## Eukaryotic translation initiation factor 5A (GLYMA_02G203700) in Glycine max

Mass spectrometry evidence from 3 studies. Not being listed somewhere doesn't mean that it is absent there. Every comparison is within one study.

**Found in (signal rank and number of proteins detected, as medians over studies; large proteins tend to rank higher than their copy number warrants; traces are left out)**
alternative protein food | no. 1700 of 4300 (1 study)
seed | no. 1800 of 3500 (1 study)
leaf | no. 3000 of 7200 (1 study)